# Pi3K21B, isoform B (Pi3K21B) in Drosophila melanogaster

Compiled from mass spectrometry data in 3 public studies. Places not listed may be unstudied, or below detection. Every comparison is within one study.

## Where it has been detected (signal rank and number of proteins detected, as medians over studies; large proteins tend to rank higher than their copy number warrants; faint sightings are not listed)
  S2R+ cells  rank 1500 of 4200 (1 study)
  prepupa  rank 3500 of 6900 (1 study)
  larva  rank 3400 of 5000 (1 study)

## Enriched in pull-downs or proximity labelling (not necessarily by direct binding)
  detour:GFP pull-down vs GFP alone — anti-GFP pull-downs from Drosophila S2 cells vs anti-GFP pull-downs from Drosophila S2 cells expressing GFP — quantified only in detour:GFP (n=3)